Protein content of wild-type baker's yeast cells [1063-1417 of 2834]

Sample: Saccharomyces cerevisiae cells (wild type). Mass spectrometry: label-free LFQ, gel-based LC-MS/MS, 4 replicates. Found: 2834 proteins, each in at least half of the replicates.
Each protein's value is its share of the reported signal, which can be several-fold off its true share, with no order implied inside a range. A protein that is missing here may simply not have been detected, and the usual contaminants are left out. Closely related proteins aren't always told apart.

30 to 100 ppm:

| Gene name | Protein id | Protein |
| --- | --- | --- |
| ABF1 | P14164 | ARS-binding factor 1 |
| ACH1 | P32316 | Acetyl-CoA hydrolase |
| AFG2 | P32794 | ATPase family gene 2 protein |
| AGE2 | P40529 | ADP-ribosylation factor GTPase-activating protein effector protein 2 |
| AIM6 | Q07716 | Altered inheritance of mitochondria protein 6 |
| AIM7 | Q12156 | Protein AIM7 |
| AKR1 | P39010 | Palmitoyltransferase AKR1 |
| ALG11 | P53954 | GDP-Man:Man(3)GlcNAc(2)-PP-Dol alpha-1,2-mannosyltransferase |
| ALG2 | P43636 | Alpha-1,3/1,6-mannosyltransferase ALG2 |
| AMS1 | P22855 | Alpha-mannosidase |
| ANP1 | P32629 | Mannan polymerase II complex ANP1 subunit |
| AOS1 | Q06624 | DNA damage tolerance protein RHC31 |
| APL4 | Q12028 | AP-1 complex subunit gamma-1 |
| APL5 | Q08951 | AP-3 complex subunit delta |
| APL6 | P46682 | AP-3 complex subunit beta |
| ARC40 | P38328 | Actin-related protein 2/3 complex subunit 1 |
| ARD1 | P07347 | N-terminal acetyltransferase A complex catalytic subunit ARD1 |
| ARE2 | P53629 | Sterol O-acyltransferase 2 |
| ARH1 | P48360 | Probable NADPH:adrenodoxin oxidoreductase, mitochondrial |
| ARO10 | Q06408 | Transaminated amino acid decarboxylase |
| ARP4 | P80428 | Actin-related protein 4 |
| ARP5 | P53946 | Actin-related protein 5 |
| ASF1 | P32447 | Histone chaperone ASF1 |
| ATG27 | P46989 | Autophagy-related protein 27 |
| ATP25 | Q03153 | ATPase synthesis protein 25, mitochondrial |
| AVL9 | Q12500 | Late secretory pathway protein AVL9 |
| BCP1 | Q06338 | Protein BCP1 |
| BFR2 | Q06631 | Protein BFR2 |
| BGL2 | P15703 | Glucan 1,3-beta-glucosidase |
| BMS1 | Q08965 | Ribosome biogenesis protein BMS1 |
| BNA5 | Q05979 | Kynureninase |
| BPL1 | P48445 | Biotin--protein ligase |
| BRO1 | P48582 | Vacuolar-sorting protein BRO1 |
| BUD20 | Q08004 | Bud site selection protein 20 |
| CAB2 | P40506 | Phosphopantothenate--cysteine ligase CAB2 |
| CAF16 | P43569 | CCR4-associated factor 16 |
| CBF1 | P17106 | Centromere-binding protein 1 |
| CCA1 | P21269 | CCA tRNA nucleotidyltransferase, mitochondrial |
| CCR4 | P31384 | CCR4-Not complex 3'-5'-exoribonuclease subunit Ccr4 |
| CDC10 | P25342 | Cell division control protein 10 |
| CDC11 | P32458 | Cell division control protein 11 |
| CDC73 | Q06697 | Cell division control protein 73 |
| CHD1 | P32657 | Chromo domain-containing protein 1 |
| CHO2 | P05374 | Phosphatidylethanolamine N-methyltransferase |
| CHS5 | Q12114 | Chitin biosynthesis protein CHS5 |
| CKI1 | P20485 | Choline kinase |
| CLC1 | P17891 | Clathrin light chain |
| CMK1 | P27466 | Calcium/calmodulin-dependent protein kinase I |
| CMK2 | P22517 | Calcium/calmodulin-dependent protein kinase II |
| CMP2 | P14747 | Serine/threonine-protein phosphatase 2B catalytic subunit A2 |
| CNA1 | P23287 | Serine/threonine-protein phosphatase 2B catalytic subunit A1 |
| COQ5 | P49017 | 2-methoxy-6-polyprenyl-1,4-benzoquinol methylase, mitochondrial |
| COY1 | P34237 | Protein CASP |
| CPA1 | P07258 | Carbamoyl phosphate synthase arginine-specific small chain |
| CPR7 | P47103 | Peptidyl-prolyl cis-trans isomerase CYP7 |
| CTF4 | Q01454 | DNA polymerase alpha-binding protein |
| CYB5 | P40312 | Cytochrome b5 |
| CYC8 | P14922 | General transcriptional corepressor CYC8 |
| CYM1 | P32898 | Presequence protease, mitochondrial |
| DAP2 | P18962 | Dipeptidyl aminopeptidase B |
| DBP3 | P20447 | ATP-dependent RNA helicase DBP3 |
| DCP2 | P53550 | m7GpppN-mRNA hydrolase |
| DDP1 | Q99321 | Diphosphoinositol polyphosphate phosphohydrolase DDP1 |
| DDR48 | P18899 | Stress protein DDR48 |
| DID2 | P69771 | Vacuolar protein-sorting-associated protein 46 |
| DIG1 | Q03063 | Down-regulator of invasive growth 1 |
| DIP2 | Q12220 | U3 small nucleolar RNA-associated protein 12 |
| DJP1 | P40564 | DnaJ-like protein 1 |
| DOG2/DOG1 | P38773 | 2-deoxyglucose-6-phosphate phosphatase 2 |
| DPH2 | P32461 | 2-(3-amino-3-carboxypropyl)histidine synthase subunit 2 |
| DPH6 | Q12429 | Diphthine--ammonia ligase |
| DRS1 | P32892 | ATP-dependent RNA helicase DRS1 |
| DST1 | P07273 | Transcription elongation factor S-II |
| DTD1 | Q07648 | D-aminoacyl-tRNA deacylase |
| DUG2 | P38149 | Probable di- and tripeptidase DUG2 |
| DYN2 | Q02647 | Dynein light chain 1, cytoplasmic |
| EAP1 | P36041 | Protein EAP1 |
| ECM14 | P38836 | Inactive metallocarboxypeptidase ECM14 |
| ECT1 | P33412 | Ethanolamine-phosphate cytidylyltransferase |
| EFM1 | P38732 | Protein-lysine N-methyltransferase EFM1 |
| EFM5 | P53200 | Protein-lysine N-methyltransferase EFM5 |
| ELO3 | P40319 | Fatty acid elongase 3 |
| EMC2 | P47133 | ER membrane protein complex subunit 2 |
| END3 | P39013 | Actin cytoskeleton-regulatory complex protein END3 |
| ENT3 | P47160 | Epsin-3 |
| ENT5 | Q03769 | Epsin-5 |
| ERG2 | P32352 | C-8 sterol isomerase ERG2 |
| ERG4 | P25340 | Delta(24(24(1)))-sterol reductase ERG4 |
| ERP4 | Q12450 | Protein ERP4 |
| ESF2 | P53743 | Pre-rRNA-processing protein ESF2 |
| EXG1 | P23776 | Glucan 1,3-beta-glucosidase I/II |
| FDC1 | Q03034 | Ferulic acid decarboxylase 1 |
| FMP52 | P40008 | Protein FMP52, mitochondrial |
| FOL1 | P53848 | Folic acid synthesis protein FOL1 |
| FPR3 | P38911 | Peptidyl-prolyl cis-trans isomerase |
| FSF1 | Q12029 | Sideroflexin FSF1 |
| FTR1 | P40088 | Plasma membrane iron permease |
| FUN30 | P31380 | ATP-dependent helicase FUN30 |
| GBP2 | P25555 | Serine/arginine (SR)-type shuttling mRNA binding protein GBP2 |
| GCD1 | P09032 | Translation initiation factor eIF2B subunit gamma |
| GDH2 | P33327 | NAD-specific glutamate dehydrogenase |
| GEA2 | P39993 | ARF guanine-nucleotide exchange factor 2 |
| GET2 | P40056 | Golgi to ER traffic protein 2 |
| GIN4 | Q12263 | Serine/threonine-protein kinase GIN4 |
| GIS2 | P53849 | Zinc finger protein GIS2 |
| GLC7 | P32598 | Serine/threonine-protein phosphatase PP1-2 |
| GNP1 | P48813 | High-affinity glutamine permease |
| GPH1 | P06738 | Glycogen phosphorylase |
| GRX7 | P38068 | Monothiol glutaredoxin-7 |
| GUT2 | P32191 | Glycerol-3-phosphate dehydrogenase, mitochondrial |
| HBS1 | P32769 | Elongation factor 1 alpha-like protein |
| HEL2 | Q05580 | E3 ubiquitin-protein ligase HEL2 |
| HFD1 | Q04458 | Fatty aldehyde dehydrogenase HFD1 |
| HHO1 | P53551 | Histone H1 |
| HIS6 | P40545 | 1-(5-phosphoribosyl)-5-[(5-phosphoribosylamino)methylideneamino] imidazole-4-carboxamide isomerase |
| HOC1 | P47124 | Putative glycosyltransferase HOC1 |
| HXT2 | P23585 | High-affinity glucose transporter HXT2 |
| IAH1 | P41734 | Isoamyl acetate-hydrolyzing esterase |
| IES5 | P40060 | Ino eighty subunit 5 |
| INM1 | P38710 | Inositol monophosphatase 1 |
| INP53 | Q12271 | Polyphosphatidylinositol phosphatase INP53 |
| IPI3 | P53877 | Pre-rRNA-processing protein IPI3 |
| ISD11 | Q6Q560 | Protein ISD11 |
| ISN1 | Q99312 | IMP-specific 5'-nucleotidase 1 |
| IST2 | P38250 | Increased sodium tolerance protein 2 |
| KAP104 | P38217 | Importin subunit beta-2 |
| KEL1 | P38853 | Kelch repeat-containing protein 1 |
| KEX1 | P09620 | Pheromone-processing carboxypeptidase KEX1 |
| KKQ8 | P36004 | Probable serine/threonine-protein kinase KKQ8 |
| KTI12 | P34253 | Protein KTI12 |
| KTR4 | P38131 | Probable mannosyltransferase KTR4 |
| LCB1 | P25045 | Serine palmitoyltransferase 1 |
| LCP5 | P40079 | U3 small nucleolar ribonucleoprotein protein LCP5 |
| LRO1 | P40345 | Phospholipid:diacylglycerol acyltransferase |
| LSB1 | P53281 | LAS seventeen-binding protein 1 |
| LSM4 | P40070 | LSM complex subunit LSM4 |
| LSM7 | P53905 | LSM complex subunit LSM7 |
| LTP1 | P40347 | Low molecular weight phosphotyrosine protein phosphatase |
| MAK5 | P38112 | ATP-dependent RNA helicase MAK5 |
| MAS1 | P10507 | Mitochondrial-processing peptidase subunit beta |
| MAS2 | P11914 | Mitochondrial-processing peptidase subunit alpha |
| MBP1 | P39678 | Transcription factor MBP1 |
| MCM3 | P24279 | DNA replication licensing factor MCM3 |
| MCM4 | P30665 | DNA replication licensing factor MCM4 |
| MDJ1 | P35191 | DnaJ homolog 1, mitochondrial |
| MDM38 | Q08179 | Mitochondrial distribution and morphology protein 38 |
| MED8 | P38304 | Mediator of RNA polymerase II transcription subunit 8 |
| MEF1 | P25039 | Elongation factor G, mitochondrial |
| MET10 | P39692 | Sulfite reductase [NADPH] flavoprotein component |
| MET12 | P46151 | Methylenetetrahydrofolate reductase 1 |
| MET14 | Q02196 | Adenylyl-sulfate kinase |
| MET18 | P40469 | DNA repair/transcription protein MET18/MMS19 |
| MGM1 | P32266 | Dynamin-like GTPase MGM1, mitochondrial |
| MGM101 | P32787 | Mitochondrial genome maintenance protein MGM101 |
| MKT1 | P40850 | Post-transcriptional regulator MKT1 |
| MLP2 | P40457 | Protein MLP2 |
| MMS2 | P53152 | Ubiquitin-conjugating enzyme variant MMS2 |
| MNN10 | P50108 | Probable alpha-1,6-mannosyltransferase MNN10 |
| MPP10 | P47083 | U3 small nucleolar RNA-associated protein MPP10 |
| MRN1 | Q08925 | RNA-binding protein MRN1 |
| MRPL22 | P53881 | Large ribosomal subunit protein uL22m |
| MRPL3 | P36516 | Large ribosomal subunit protein mL44 |
| MRS6 | P32864 | Rab proteins geranylgeranyltransferase component A |
| MSS51 | P32335 | Protein MSS51, mitochondrial |
| MYO1 | P08964 | Myosin-1 |
| NAB2 | P32505 | Nuclear polyadenylated RNA-binding protein NAB2 |
| NAB3 | P38996 | Nuclear polyadenylated RNA-binding protein 3 |
| NAM7 | P30771 | ATP-dependent helicase NAM7 |
| NBR9 | Q08954 | Endonuclease NBR9 |
| NDI1 | P32340 | Rotenone-insensitive NADH-ubiquinone oxidoreductase, mitochondrial |
| NET1 | P47035 | Nucleolar protein NET1 |
| NFU1 | P32860 | NifU-like protein, mitochondrial |
| NIP7 | Q08962 | 60S ribosome subunit biogenesis protein NIP7 |
| NMA111 | P53920 | Pro-apoptotic serine protease NMA111 |
| NNT1 | Q05874 | Protein N-terminal and lysine N-methyltransferase EFM7 |
| NOB1 | Q08444 | 20S-pre-rRNA D-site endonuclease NOB1 |
| NOC3 | Q07896 | Nucleolar complex-associated protein 3 |
| NOP10 | Q6Q547 | H/ACA ribonucleoprotein complex subunit NOP10 |
| NOP15 | P53927 | Ribosome biogenesis protein 15 |
| NOP9 | P47077 | Nucleolar protein 9 |
| NOT3 | P06102 | General negative regulator of transcription subunit 3 |
| NOT5 | Q12514 | General negative regulator of transcription subunit 5 |
| NPL6 | P32832 | Chromatin structure-remodeling complex subunit RSC7 |
| NRD1 | P53617 | Protein NRD1 |
| NSG1 | P38837 | Protein NSG1 |
| NTH1 | P32356 | Cytosolic neutral trehalase |
| NUP157 | P40064 | Nucleoporin NUP157 |
| NUP170 | P38181 | Nucleoporin NUP170 |
| NUP192 | P47054 | Nucleoporin NUP192 |
| NUP82 | P40368 | Nucleoporin NUP82 |
| NUT1 | P53114 | Mediator of RNA polymerase II transcription subunit 5 |
| OSH6 | Q02201 | Oxysterol-binding protein homolog 6 |
| PAM16 | P42949 | Mitochondrial import inner membrane translocase subunit TIM16 |
| PAM17 | P36147 | Presequence translocated-associated motor subunit PAM17, mitochondrial |
| PAP1 | P29468 | Poly(A) polymerase |
| PBP1 | P53297 | PAB1-binding protein 1 |
| PBP4 | Q07362 | Protein PBP4 |
| PBR1 | P53878 | Uncharacterized oxidoreductase YNL181W |
| PBY1 | P38254 | Probable tubulin--tyrosine ligase PBY1 |
| PDS5 | Q04264 | Sister chromatid cohesion protein PDS5 |
| PET10 | P36139 | Protein PET10 |
| PFY1 | P07274 | Profilin |
| PHO8 | P11491 | Repressible alkaline phosphatase |
| PHO85 | P17157 | Cyclin-dependent protein kinase PHO85 |
| PHO86 | P46956 | Inorganic phosphate transporter PHO86 |
| PLP2 | Q12017 | Phosducin-like protein 2 |
| PMC1 | P38929 | Calcium-transporting ATPase 2 |
| PNP1 | Q05788 | Purine nucleoside phosphorylase |
| POL2 | P21951 | DNA polymerase epsilon catalytic subunit A |
| POM152 | P39685 | Nucleoporin POM152 |
| PRB1 | P09232 | Cerevisin |
| PRE4 | P30657 | Proteasome subunit beta type-7 |
| PRM15 | Q03262 | Phosphoribomutase |
| PRS2 | P38620 | Ribose-phosphate pyrophosphokinase 2 |
| PSP2 | P50109 | Protein PSP2 |
| PTC3 | P34221 | Protein phosphatase 2C homolog 3 |
| PTC7 | P38797 | Protein phosphatase 2C homolog 7, mitochondrial |
| PUF3 | Q07807 | mRNA-binding protein PUF3 |
| PUF4 | P25339 | Pumilio homology domain family member 4 |
| PYK2 | P52489 | Pyruvate kinase 2 |
| RAI1 | P53063 | Decapping nuclease RAI1 |
| RAP1 | P11938 | DNA-binding protein RAP1 |
| RBK1 | P25332 | Ribokinase |
| RCF2 | P53721 | Respiratory supercomplex factor 2, mitochondrial |
| REH1 | Q06709 | Cytoplasmic 60S subunit biogenesis factor REH1 |
| REP1 | P03871 | Partitioning protein REP1 |
| RER1 | P25560 | Protein RER1 |
| RFA2 | P26754 | Replication factor A protein 2 |
| RFC2 | P40348 | Replication factor C subunit 2 |
| RFC3 | P38629 | Replication factor C subunit 3 |
| RFC5 | P38251 | Replication factor C subunit 5 |
| RFS1 | P38234 | Protein RFS1 |
| RHO3 | Q00245 | GTP-binding protein RHO3 |
| RIF1 | P29539 | Telomere length regulator protein RIF1 |
| RIX7 | Q07844 | Ribosome biogenesis ATPase RIX7 |
| RNA14 | P25298 | mRNA 3'-end-processing protein RNA14 |
| RNQ1 | P25367 | [PIN+] prion protein RNQ1 |
| ROT2 | P38138 | Glucosidase 2 subunit alpha |
| RPB10 | P22139 | DNA-directed RNA polymerases I, II, and III subunit RPABC5 |
| RPB8 | P20436 | DNA-directed RNA polymerases I, II, and III subunit RPABC3 |
| RPC53 | P25441 | DNA-directed RNA polymerase III subunit RPC4 |
| RPL13A | Q12690 | Large ribosomal subunit protein eL13A |
| RPL36A | P05745 | Large ribosomal subunit protein eL36A |
| RPT3 | P33298 | 26S proteasome regulatory subunit 6B homolog |
| RQT4 | P36119 | RQC trigger complex subunit RQT4 |
| RRD2 | Q12461 | Serine/threonine-protein phosphatase 2A activator 2 |
| RRP14 | P36080 | Ribosomal RNA-processing protein 14 |
| RRP43 | P25359 | Exosome complex component RRP43 |
| RRP6 | Q12149 | Exosome complex exonuclease RRP6 |
| RRP7 | P25368 | Ribosomal RNA-processing protein 7 |
| RRP9 | Q06506 | Ribosomal RNA-processing protein 9 |
| RSA4 | P25382 | Ribosome assembly protein 4 |
| RSC3 | Q06639 | Chromatin structure-remodeling complex protein RSC3 |
| RSC4 | Q02206 | Chromatin structure-remodeling complex subunit RSC4 |
| RSC9 | Q03124 | Chromatin structure-remodeling complex subunit RSC9 |
| RSM25 | P40496 | Small ribosomal subunit protein mS23 |
| RSP5 | P39940 | E3 ubiquitin-protein ligase RSP5 |
| RTG2 | P32608 | Retrograde regulation protein 2 |
| RTT106 | P40161 | Histone chaperone RTT106 |
| SAP155 | P43612 | SIT4-associating protein SAP155 |
| SBH1 | P52870 | Protein transport protein SBH1 |
| SCD6 | P45978 | Protein SCD6 |
| SCS7 | Q03529 | Ceramide very long chain fatty acid hydroxylase SCS7 |
| SDO1 | Q07953 | Ribosome maturation protein SDO1 |
| SED5 | Q01590 | Integral membrane protein SED5 |
| SEH1 | P53011 | Nucleoporin SEH1 |
| SER3 | P40054 | D-3-phosphoglycerate dehydrogenase 1 |
| SGV1 | P23293 | Serine/threonine-protein kinase BUR1 |
| SLX9 | P53251 | Ribosome biogenesis protein SLX9 |
| SMC3 | P47037 | Structural maintenance of chromosomes protein 3 |
| SMD1 | Q02260 | Small nuclear ribonucleoprotein Sm D1 |
| SNC2 | P33328 | Synaptobrevin homolog 2 |
| SNF1 | P06782 | Carbon catabolite-derepressing protein kinase |
| SNF4 | P12904 | 5'-AMP-activated protein kinase subunit gamma |
| SNF7 | P39929 | Vacuolar-sorting protein SNF7 |
| SNU114 | P36048 | Pre-mRNA-splicing factor SNU114 |
| SOL2 | P37262 | 6-phosphogluconolactonase-like protein 2 |
| SPT15 | P13393 | TATA-box-binding protein |
| SQT1 | P35184 | Ribosome assembly protein SQT1 |
| SRP14 | P38985 | Signal recognition particle subunit SRP14 |
| SSF1 | P38789 | Ribosome biogenesis protein SSF1 |
| STE20 | Q03497 | Serine/threonine-protein kinase STE20 |
| STT3 | P39007 | Dolichyl-diphosphooligosaccharide--protein glycosyltransferase subunit STT3 |
| SVL3 | Q03088 | Styryl dye vacuolar localization protein 3 |
| TAE1 | P38340 | Alpha N-terminal protein methyltransferase 1 |
| TAF12 | Q03761 | SAGA complex/transcription factor TFIID complex subunit TAF12 |
| TAN1 | P53072 | tRNA acetyltransferase TAN1 |
| TDA10 | P42938 | Probable ATP-dependent kinase TDA10 |
| TED1 | P40533 | Protein TED1 |
| TFG1 | P41895 | Transcription initiation factor IIF subunit alpha |
| TFG2 | P41896 | Transcription initiation factor IIF subunit beta |
| TFS1 | P14306 | Carboxypeptidase Y inhibitor |
| TMA16 | Q08687 | Translation machinery-associated protein 16 |
| TOP1 | P04786 | DNA topoisomerase 1 |
| TRA1 | P38811 | SAGA complex/NuA4 acetyltransferase complex subunit TRA1 |
| TRM10 | Q12400 | tRNA (guanine(9)-N1)-methyltransferase |
| TRM112 | P53738 | Multifunctional methyltransferase subunit TRM112 |
| TRM2 | P33753 | tRNA (uracil(54)-C(5))-methyltransferase |
| TRM44 | Q02648 | tRNA (uracil-O(2)-)-methyltransferase |
| TRM7 | P38238 | tRNA (cytidine(32)/guanosine(34)-2'-O)-methyltransferase |
| TRM732 | Q03496 | tRNA (32-2'-O)-methyltransferase regulator TRM732 |
| TRP4 | P07285 | Anthranilate phosphoribosyltransferase |
| TRX3 | P25372 | Thioredoxin-3, mitochondrial |
| TUB3 | P09734 | Tubulin alpha-3 chain |
| TWF1 | P53250 | Twinfilin-1 |
| TYR1 | P20049 | Prephenate dehydrogenase [NADP(+)] |
| TYW1 | Q08960 | S-adenosyl-L-methionine-dependent tRNA 4-demethylwyosine synthase |
| UBP1 | P25037 | Ubiquitin carboxyl-terminal hydrolase 1 |
| UBP15 | P50101 | Ubiquitin carboxyl-terminal hydrolase 15 |
| UBR1 | P19812 | E3 ubiquitin-protein ligase UBR1 |
| UFD4 | P33202 | Ubiquitin fusion degradation protein 4 |
| UME1 | Q03010 | Transcriptional regulatory protein UME1 |
| URB1 | P34241 | Nucleolar pre-ribosomal-associated protein 1 |
| UTP13 | Q05946 | U3 small nucleolar RNA-associated protein 13 |
| UTP18 | P40362 | U3 small nucleolar RNA-associated protein 18 |
| UTP21 | Q06078 | U3 small nucleolar RNA-associated protein 21 |
| UTP25 | P40498 | U3 small nucleolar RNA-associated protein 25 |
| UTP4 | Q06679 | U3 small nucleolar RNA-associated protein 4 |
| UTP7 | P40055 | U3 small nucleolar RNA-associated protein 7 |
| UTP9 | P38882 | U3 small nucleolar RNA-associated protein 9 |
| UTR4 | P32626 | Enolase-phosphatase E1 |
| VAN1 | P23642 | Mannan polymerase I complex VAN1 subunit |
| VPS24 | P36095 | Vacuolar protein-sorting-associated protein 24 |
| VPS45 | P38932 | Vacuolar protein sorting-associated protein 45 |
| YAR1 | P46683 | Ankyrin repeat-containing protein YAR1 |
| YBL028C | P38202 | UPF0642 protein YBL028C |
| YBL055C | P34220 | Deoxyribonuclease Tat-D |
| YBR056W | P38081 | Uncharacterized glycosyl hydrolase YBR056W |
| YBR137W | P38276 | UPF0303 protein YBR137W |
| YDL086W | Q07505 | Putative carboxymethylenebutenolidase |
| YER134C | P40081 | Putative magnesium-dependent phosphatase YER134C |
| YET3 | Q07451 | Endoplasmic reticulum transmembrane protein 3 |
| YGR111W | P53265 | Uncharacterized protein YGR111W |
| YHR112C | P38716 | Uncharacterized trans-sulfuration enzyme YHR112C |
| YIM1 | P28625 | Protein YIM1 |
| YIR035C | P40579 | Uncharacterized oxidoreductase YIR035C |
| YJU3 | P28321 | Monoglyceride lipase |
| YKE2 | P52553 | Prefoldin subunit 6 |
| YKR018C | P36114 | IML2-like protein YKR018C |
| YLH47 | Q06493 | LETM1 domain-containing protein YLH47, mitochondrial |
| YLR118C | Q12354 | Acyl-protein thioesterase 1 |
| YME1 | P32795 | Mitochondrial inner membrane i-AAA protease supercomplex subunit YME1 |
| YME2 | P32843 | Mitochondrial escape protein 2 |
| YML079W | Q03629 | Uncharacterized protein YML079W |
| YMR074C | Q04773 | Uncharacterized protein YMR074C |
| YMR178W | Q03219 | Uncharacterized protein YMR178W |
| YMR31 | P19955 | Alpha-ketoglutarate dehydrogenase subunit 4, mitochondrial |
| YOR131C | Q12486 | Uncharacterized hydrolase YOR131C |
| YPK1 | P12688 | Serine/threonine-protein kinase YPK1 |
| YPR127W | Q06494 | Putative pyridoxal reductase |
| YPR172W | Q06608 | Pyridoxamine 5'-phosphate oxidase homolog |
| YRB2 | P40517 | Ran-specific GTPase-activating protein 2 |
| YTA12 | P40341 | Mitochondrial inner membrane m-AAA protease component YTA12 |
| YVH1 | Q02256 | Tyrosine-protein phosphatase YVH1 |
| ZTA1 | P38230 | Probable quinone oxidoreductase |